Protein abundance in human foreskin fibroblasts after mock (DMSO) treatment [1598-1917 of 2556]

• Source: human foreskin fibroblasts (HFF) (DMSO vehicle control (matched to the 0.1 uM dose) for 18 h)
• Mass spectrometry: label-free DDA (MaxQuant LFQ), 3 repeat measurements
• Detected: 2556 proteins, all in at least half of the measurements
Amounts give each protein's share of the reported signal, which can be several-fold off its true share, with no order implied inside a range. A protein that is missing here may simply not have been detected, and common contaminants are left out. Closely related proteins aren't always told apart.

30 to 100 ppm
symbol,protein_id,protein_name
AASDHPPT,Q9NRN7,L-aminoadipate-semialdehyde dehydrogenase-phosphopantetheinyl transferase
ABCD3,P28288,ATP-binding cassette sub-family D member 3
ABCF1,Q8NE71,ATP-binding cassette sub-family F member 1
ABCF2,Q9UG63,ATP-binding cassette sub-family F member 2
ABI1,Q8IZP0,Abl interactor 1
ACADSB,P45954,"Short/branched chain specific acyl-CoA dehydrogenase, mitochondrial"
ACOT1/ACOT2,Q86TX2,Acyl-coenzyme A thioesterase 1
ACP1,P24666,Low molecular weight phosphotyrosine protein phosphatase
ACTR10,Q9NZ32,Actin-related protein 10
ADPGK,Q9BRR6,ADP-dependent glucokinase
AGL,P35573,Glycogen debranching enzyme
AIDA,Q96BJ3,"Axin interactor, dorsalization-associated protein"
AIP,O00170,AH receptor-interacting protein
ALDH2,P05091,"Aldehyde dehydrogenase, mitochondrial"
ANKFY1,Q9P2R3,Rabankyrin-5
ANKLE2,Q86XL3,Ankyrin repeat and LEM domain-containing protein 2
ANP32E,Q9BTT0,Acidic leucine-rich nuclear phosphoprotein 32 family member E
AP1B1,Q10567,AP-1 complex subunit beta-1
AP1G1,O43747,AP-1 complex subunit gamma-1
AP3D1,O14617,AP-3 complex subunit delta-1
ARFGAP3,Q9NP61,ADP-ribosylation factor GTPase-activating protein 3
ARHGEF1,Q92888,Rho guanine nucleotide exchange factor 1
ARSB,P15848,Arylsulfatase B
ATG9A,Q7Z3C6,Autophagy-related protein 9A
ATP13A1,Q9HD20,Endoplasmic reticulum transmembrane helix translocase
ATP2B1,P20020,Plasma membrane calcium-transporting ATPase 1
ATP6V1C1,P21283,V-type proton ATPase subunit C 1
BAX,Q07812,Apoptosis regulator BAX
BCAR1,P56945,Breast cancer anti-estrogen resistance protein 1
BDH2,Q9BUT1,Dehydrogenase/reductase SDR family member 6
BID,P55957,BH3-interacting domain death agonist
BIN1,O00499,Myc box-dependent-interacting protein 1
BPNT1,O95861,"3'(2'),5'-bisphosphate nucleotidase 1"
BROX,Q5VW32,BRO1 domain-containing protein BROX
BYSL,Q13895,Bystin
C11orf68,Q9H3H3,UPF0696 protein C11orf68
CARD19,Q96LW7,Caspase recruitment domain-containing protein 19
CBFB,Q13951,Core-binding factor subunit beta
CBS,P35520,Cystathionine beta-synthase
CCDC50,Q8IVM0,Coiled-coil domain-containing protein 50
CCN1,O00622,CCN family member 1
CD151,P48509,CD151 antigen
CD47,Q08722,Leukocyte surface antigen CD47
CD81,P60033,CD81 antigen
CDH13,P55290,Cadherin-13
CEMIP,Q8WUJ3,Cell migration-inducing and hyaluronan-binding protein
CLINT1,Q14677,Clathrin interactor 1
CLIP1,P30622,CAP-Gly domain-containing linker protein 1
CLIP2,Q9UDT6,CAP-Gly domain-containing linker protein 2
CMBL,Q96DG6,Carboxymethylenebutenolidase homolog
CNOT9,Q92600,CCR4-NOT transcription complex subunit 9
COL5A2,P05997,Collagen alpha-2(V) chain
COX20,Q5RI15,"Cytochrome c oxidase assembly protein COX20, mitochondrial"
COX5B,P10606,"Cytochrome c oxidase subunit 5B, mitochondrial"
CPOX,P36551,"Oxygen-dependent coproporphyrinogen-III oxidase, mitochondrial"
CPQ,Q9Y646,Carboxypeptidase Q
CPSF2,Q9P2I0,Cleavage and polyadenylation specificity factor subunit 2
CSTF1,Q05048,Cleavage stimulation factor subunit 1
CSTF2,P33240,Cleavage stimulation factor subunit 2
CTBP1,Q13363,C-terminal-binding protein 1
CUL2,Q13617,Cullin-2
CYRIB,Q9NUQ9,CYFIP-related Rac1 interactor B
DDX42,Q86XP3,ATP-dependent RNA helicase DDX42
DFFA,O00273,DNA fragmentation factor subunit alpha
DHRS4,Q9BTZ2,Dehydrogenase/reductase SDR family member 4
DNAJA2,O60884,DnaJ homolog subfamily A member 2
DNAJC13,O75165,DnaJ homolog subfamily C member 13
DNPH1,O43598,5-hydroxymethyl-dUMP N-hydrolase
DRG1,Q9Y295,Developmentally-regulated GTP-binding protein 1
ECH1,Q13011,"Delta(3,5)-Delta(2,4)-dienoyl-CoA isomerase, mitochondrial"
ECI1,P42126,"Enoyl-CoA delta isomerase 1, mitochondrial"
EDC4,Q6P2E9,Enhancer of mRNA-decapping protein 4
EGFR,P00533,Epidermal growth factor receptor
EIF2A,Q9BY44,Eukaryotic translation initiation factor 2A
EIF4EBP1,Q13541,Eukaryotic translation initiation factor 4E-binding protein 1
EIF5B,O60841,Eukaryotic translation initiation factor 5B
EMC7,Q9NPA0,Endoplasmic reticulum membrane protein complex subunit 7
EMILIN1,Q9Y6C2,EMILIN-1
ENOPH1,Q9UHY7,Enolase-phosphatase E1
ENSA,O43768,Alpha-endosulfine
EPS8,Q12929,Epidermal growth factor receptor kinase substrate 8
ERAP1,Q9NZ08,Endoplasmic reticulum aminopeptidase 1
ERLEC1,Q96DZ1,Endoplasmic reticulum lectin 1
EXOC6B,Q9Y2D4,Exocyst complex component 6B
EXOC8,Q8IYI6,Exocyst complex component 8
FAHD2A/FAHD2B,Q96GK7,"Oxaloacetate tautomerase FAHD2A, mitochondrial"
FARP1,Q9Y4F1,"FERM, ARHGEF and pleckstrin domain-containing protein 1"
FBLN2,P98095,Fibulin-2
FBN1,P35555,Fibrillin-1
FILIP1L,Q4L180,Filamin A-interacting protein 1-like
FKBP15,Q5T1M5,FK506-binding protein 15
FLOT1,O75955,Flotillin-1
FLOT2,Q14254,Flotillin-2
GALE,Q14376,UDP-glucose 4-epimerase
GATAD2B,Q8WXI9,Transcriptional repressor p66-beta
GDF15,Q99988,Growth/differentiation factor 15
GIT2,Q14161,ARF GTPase-activating protein GIT2
GLG1,Q92896,Golgi apparatus protein 1
GLMP,Q8WWB7,Glycosylated lysosomal membrane protein
GMPPB,Q9Y5P6,Mannose-1-phosphate guanylyltransferase catalytic subunit beta
GNA13,Q14344,Guanine nucleotide-binding protein subunit alpha-13
GNPDA1,P46926,Glucosamine-6-phosphate deaminase 1
GOPC,Q9HD26,Golgi-associated PDZ and coiled-coil motif-containing protein
GPSM1,Q86YR5,G-protein-signaling modulator 1
GPX1,P07203,Glutathione peroxidase 1
GRB2,P62993,Growth factor receptor-bound protein 2
GRPEL1,Q9HAV7,"GrpE protein homolog 1, mitochondrial"
GUK1,Q16774,Guanylate kinase
HAGH,Q16775,"Hydroxyacylglutathione hydrolase, mitochondrial"
HDAC7,Q8WUI4,Histone deacetylase 7
HERC4,Q5GLZ8,Probable E3 ubiquitin-protein ligase HERC4
HINT2,Q9BX68,Adenosine 5'-monophosphoramidase HINT2
HMBS,P08397,Porphobilinogen deaminase
HNRNPLL,Q8WVV9,Heterogeneous nuclear ribonucleoprotein L-like
HPCAL1,P37235,Hippocalcin-like protein 1
HSDL2,Q6YN16,Hydroxysteroid dehydrogenase-like protein 2
HSPB7,Q9UBY9,Heat shock protein beta-7
HSPG2,P98160,Basement membrane-specific heparan sulfate proteoglycan core protein
IAH1,Q2TAA2,Isoamyl acetate-hydrolyzing esterase 1 homolog
IGFBP5,P24593,Insulin-like growth factor-binding protein 5
ILKAP,Q9H0C8,Integrin-linked kinase-associated serine/threonine phosphatase 2C
INF2,Q27J81,Inverted formin-2
IRGQ,Q8WZA9,Immunity-related GTPase family Q protein
ISYNA1,Q9NPH2,Inositol-3-phosphate synthase 1
ITGA1,P56199,Integrin alpha-1
JAK1,P23458,Tyrosine-protein kinase JAK1
JPT2,Q9H910,Jupiter microtubule associated homolog 2
L1CAM,P32004,Neural cell adhesion molecule L1
LACTB2,Q53H82,Endoribonuclease LACTB2
LEMD2,Q8NC56,LEM domain-containing protein 2
LIN7C,Q9NUP9,Protein lin-7 homolog C
LMOD1,P29536,Leiomodin-1
LNPEP,Q9UIQ6,Leucyl-cystinyl aminopeptidase
LOX,P28300,Protein-lysine 6-oxidase
LRRFIP2,Q9Y608,Leucine-rich repeat flightless-interacting protein 2
LSM12,Q3MHD2,Protein LSM12
LSM6,P62312,U6 snRNA-associated Sm-like protein LSm6
LSM8,O95777,U6 snRNA-associated Sm-like protein LSm8
LSS,P48449,Lanosterol synthase
LUM,P51884,Lumican
LUZP1,Q86V48,Leucine zipper protein 1
M6PR,P20645,Cation-dependent mannose-6-phosphate receptor
MAN1B1,Q9UKM7,"Endoplasmic reticulum mannosyl-oligosaccharide 1,2-alpha-mannosidase"
MAPKAPK2,P49137,MAP kinase-activated protein kinase 2
MARCKSL1,P49006,MARCKS-related protein
MARS1,P56192,"Methionine--tRNA ligase, cytoplasmic"
MAT2B,Q9NZL9,Methionine adenosyltransferase 2 subunit beta
MCFD2,Q8NI22,Multiple coagulation factor deficiency protein 2
MCM2,P49736,DNA replication licensing factor MCM2
MCM3,P25205,DNA replication licensing factor MCM3
MCM5,P33992,DNA replication licensing factor MCM5
MEAK7,Q6P9B6,MTOR-associated protein MEAK7
MLEC,Q14165,Malectin
MRE11,P49959,Double-strand break repair protein MRE11
MRPL19,P49406,Large ribosomal subunit protein bL19m
MRPL50,Q8N5N7,Large ribosomal subunit protein mL50
MRTO4,Q9UKD2,mRNA turnover protein 4 homolog
MYG1,Q9HB07,MYG1 exonuclease
MYO1E,Q12965,Unconventional myosin-Ie
NAA10,P41227,N-alpha-acetyltransferase 10
NAPG,Q99747,Gamma-soluble NSF attachment protein
NCSTN,Q92542,Nicastrin
NDUFA6,P56556,NADH dehydrogenase [ubiquinone] 1 alpha subcomplex subunit 6
NDUFB4,O95168,NADH dehydrogenase [ubiquinone] 1 beta subcomplex subunit 4
NDUFB5,O43674,"NADH dehydrogenase [ubiquinone] 1 beta subcomplex subunit 5, mitochondrial"
NDUFB9,Q9Y6M9,NADH dehydrogenase [ubiquinone] 1 beta subcomplex subunit 9
NDUFV2,P19404,"NADH dehydrogenase [ubiquinone] flavoprotein 2, mitochondrial"
NDUFV3,P56181,"NADH dehydrogenase [ubiquinone] flavoprotein 3, mitochondrial"
NIT2,Q9NQR4,Omega-amidase NIT2
NOLC1,Q14978,Nucleolar and coiled-body phosphoprotein 1
NRP1,O14786,Neuropilin-1
NUDT2,P50583,Bis(5'-nucleosyl)-tetraphosphatase [asymmetrical]
NUP133,Q8WUM0,Nuclear pore complex protein Nup133
NUP155,O75694,Nuclear pore complex protein Nup155
NUP214,P35658,Nuclear pore complex protein Nup214
OCC1,Q8TAD7,Overexpressed in colon carcinoma 1 protein
OCIAD2,Q56VL3,OCIA domain-containing protein 2
OGT,O15294,UDP-N-acetylglucosamine--peptide N-acetylglucosaminyltransferase 110 kDa subunit
OPTN,Q96CV9,Optineurin
OSBP,P22059,Oxysterol-binding protein 1
PABPN1/BCL2L2,Q86U42,Polyadenylate-binding protein 2
PAIP1,Q9H074,Polyadenylate-binding protein-interacting protein 1
PAPSS1,O43252,Bifunctional 3'-phosphoadenosine 5'-phosphosulfate synthase 1
PBK,Q96KB5,Lymphokine-activated killer T-cell-originated protein kinase
PCYT1A,P49585,Choline-phosphate cytidylyltransferase A
PDHB,P11177,"Pyruvate dehydrogenase E1 component subunit beta, mitochondrial"
PDIA5,Q14554,Protein disulfide-isomerase A5
PELO,Q9BRX2,Protein pelota homolog
PEX14,O75381,Peroxisomal membrane protein PEX14
PGM2L1,Q6PCE3,"Glucose 1,6-bisphosphate synthase"
PIGT,Q969N2,GPI-anchor transamidase component PIGT
PIN1,Q13526,Peptidyl-prolyl cis-trans isomerase NIMA-interacting 1
PLCB3,Q01970,"1-phosphatidylinositol 4,5-bisphosphate phosphodiesterase beta-3"
PLPBP,O94903,Pyridoxal phosphate homeostasis protein
PML,P29590,Protein PML
PMM2,O15305,Phosphomannomutase 2
PMPCA,Q10713,Mitochondrial-processing peptidase subunit alpha
PNPLA6,Q8IY17,Patatin-like phospholipase domain-containing protein 6
POFUT2,Q9Y2G5,GDP-fucose protein O-fucosyltransferase 2
PPM1A,P35813,Protein phosphatase 1A
PPP2R5D,Q14738,Serine/threonine-protein phosphatase 2A 56 kDa regulatory subunit delta isoform
PPP2R5E,Q16537,Serine/threonine-protein phosphatase 2A 56 kDa regulatory subunit epsilon isoform
PPP6C,O00743,Serine/threonine-protein phosphatase 6 catalytic subunit
PPT1,P50897,Palmitoyl-protein thioesterase 1
PRKAA1,Q13131,5'-AMP-activated protein kinase catalytic subunit alpha-1
PRMT1,Q99873,Protein arginine N-methyltransferase 1
PRPF4,O43172,U4/U6 small nuclear ribonucleoprotein Prp4
PTK2,Q05397,Focal adhesion kinase 1
PTPN12,Q05209,Tyrosine-protein phosphatase non-receptor type 12
PWP1,Q13610,Periodic tryptophan protein 1 homolog
PYM1,Q9BRP8,Partner of Y14 and mago
QKI,Q96PU8,KH domain-containing RNA-binding protein QKI
QSOX1,O00391,Sulfhydryl oxidase 1
RAB11FIP5,Q9BXF6,Rab11 family-interacting protein 5
RAB32,Q13637,Ras-related protein Rab-32
RAB35,Q15286,Ras-related protein Rab-35
RAB5A,P20339,Ras-related protein Rab-5A
RAB5B,P61020,Ras-related protein Rab-5B
RAD23A,P54725,UV excision repair protein RAD23 homolog A
RAP1GDS1,P52306,Rap1 GTPase-GDP dissociation stimulator 1
RAP2B,P61225,Ras-related protein Rap-2b
RBM12B,Q8IXT5,RNA-binding protein 12B
RBM39,Q14498,RNA-binding protein 39
RBM4/RBM4B,Q9BWF3,RNA-binding protein 4
RCC1,P18754,Regulator of chromosome condensation
RFC5,P40937,Replication factor C subunit 5
RHEB,Q15382,GTP-binding protein Rheb
RND3,P61587,Rho-related GTP-binding protein RhoE
RPA1,P27694,Replication protein A 70 kDa DNA-binding subunit
RPA3,P35244,Replication protein A 14 kDa subunit
RRAS2,P62070,Ras-related protein R-Ras2
SAMM50,Q9Y512,Sorting and assembly machinery component 50 homolog
SAP18,O00422,Histone deacetylase complex subunit SAP18
SCAMP3,O14828,Secretory carrier-associated membrane protein 3
SDF2,Q99470,Stromal cell-derived factor 2
SEC23B,Q15437,Protein transport protein Sec23B
SEC24A,O95486,Protein transport protein Sec24A
SEL1L,Q9UBV2,Protein sel-1 homolog 1
SEMA7A,O75326,Semaphorin-7A
SEPHS1,P49903,"Selenide, water dikinase 1"
SEPTIN8,Q92599,Septin-8
SERPINB8,P50452,Serpin B8
SERPINE1,P05121,Plasminogen activator inhibitor 1
SETD7,Q8WTS6,Histone-lysine N-methyltransferase SETD7
SGTA,O43765,Small glutamine-rich tetratricopeptide repeat-containing protein alpha
SH3BP4,Q9P0V3,SH3 domain-binding protein 4
SH3GLB2,Q9NR46,Endophilin-B2
SH3PXD2B,A1X283,SH3 and PX domain-containing protein 2B
SIGMAR1,Q99720,Sigma non-opioid intracellular receptor 1
SMC2,O95347,Structural maintenance of chromosomes protein 2
SMC4,Q9NTJ3,Structural maintenance of chromosomes protein 4
SMTN,P53814,Smoothelin
SNRNP200,O75643,U5 small nuclear ribonucleoprotein 200 kDa helicase
SNX6,Q9UNH7,Sorting nexin-6
SNX8,Q9Y5X2,Sorting nexin-8
SPART,Q8N0X7,Spartin
SPATS2L,Q9NUQ6,SPATS2-like protein
SPG21,Q9NZD8,Maspardin
SRRT,Q9BXP5,Serrate RNA effector molecule homolog
SRSF11,Q05519,Serine/arginine-rich splicing factor 11
STAM,Q92783,Signal transducing adapter molecule 1
STAM2,O75886,Signal transducing adapter molecule 2
STAT6,P42226,Signal transducer and activator of transcription 6
STAU1,O95793,Double-stranded RNA-binding protein Staufen homolog 1
STBD1,O95210,Starch-binding domain-containing protein 1
STK10,O94804,Serine/threonine-protein kinase 10
STT3B,Q8TCJ2,Dolichyl-diphosphooligosaccharide--protein glycosyltransferase subunit STT3B
SUCLA2,Q9P2R7,"Succinate--CoA ligase [ADP-forming] subunit beta, mitochondrial"
SUCLG2,Q96I99,"Succinate--CoA ligase [GDP-forming] subunit beta, mitochondrial"
SULF1,Q8IWU6,Extracellular sulfatase Sulf-1
SUPT16H,Q9Y5B9,FACT complex subunit SPT16
SYNPO2,Q9UMS6,Synaptopodin-2
TAOK1,Q7L7X3,Serine/threonine-protein kinase TAO1
TAP2,Q03519,Antigen peptide transporter 2
TBL1XR1,Q9BZK7,F-box-like/WD repeat-containing protein TBL1XR1
TCERG1,O14776,Transcription elongation regulator 1
TCOF1,Q13428,Treacle protein
TES,Q9UGI8,Testin
TGFBI,Q15582,Transforming growth factor-beta-induced protein ig-h3
THOP1,P52888,Thimet oligopeptidase
TIMM44,O43615,Mitochondrial import inner membrane translocase subunit TIM44
TIMM50,Q3ZCQ8,Mitochondrial import inner membrane translocase subunit TIM50
TMED4,Q7Z7H5,Transmembrane emp24 domain-containing protein 4
TMEM165,Q9HC07,Putative divalent cation/proton antiporter TMEM165
TMEM41B,Q5BJD5,Transmembrane protein 41B
TNS3,Q68CZ2,Tensin-3
TOMM34,Q15785,Mitochondrial import receptor subunit TOM34
TOMM40,O96008,Mitochondrial import receptor subunit TOM40 homolog
TOR1A,O14656,Torsin-1A
TOR1B,O14657,Torsin-1B
TOR4A,Q9NXH8,Torsin-4A
TP53BP1,Q12888,TP53-binding protein 1
TPP2,P29144,Tripeptidyl-peptidase 2
TRAM1,Q15629,Translocating chain-associated membrane protein 1
TRIM25,Q14258,E3 ubiquitin/ISG15 ligase TRIM25
TRIO,O75962,Triple functional domain protein
TRIR,Q9BQ61,Telomerase RNA component interacting RNase
TSG101,Q99816,Tumor susceptibility gene 101 protein
TTC1,Q99614,Tetratricopeptide repeat protein 1
TYMS,P04818,Thymidylate synthase
UBE2Z,Q9H832,Ubiquitin-conjugating enzyme E2 Z
UBQLN2,Q9UHD9,Ubiquilin-2
UBTF,P17480,Nucleolar transcription factor 1
UCHL3,P15374,Ubiquitin carboxyl-terminal hydrolase isozyme L3
UCHL5,Q9Y5K5,Ubiquitin carboxyl-terminal hydrolase isozyme L5
UFD1,Q92890,Ubiquitin recognition factor in ER-associated degradation protein 1
UFL1,O94874,E3 UFM1-protein ligase 1
UNC45A,Q9H3U1,Protein unc-45 homolog A
USO1,O60763,General vesicular transport factor p115
USP9X,Q93008,Ubiquitin carboxyl-terminal hydrolase 9X
VPS18,Q9P253,Vacuolar protein sorting-associated protein 18 homolog
WASHC2A,Q641Q2,WASH complex subunit 2A
WBP11,Q9Y2W2,WW domain-binding protein 11
WDFY1,Q8IWB7,WD repeat and FYVE domain-containing protein 1
WDR5,P61964,WD repeat-containing protein 5
WFS1,O76024,Wolframin
XRN2,Q9H0D6,5'-3' exoribonuclease 2
YLPM1,P49750,YLP motif-containing protein 1
ZC3H14,Q6PJT7,Zinc finger CCCH domain-containing protein 14
ZMPSTE24,O75844,CAAX prenyl protease 1 homolog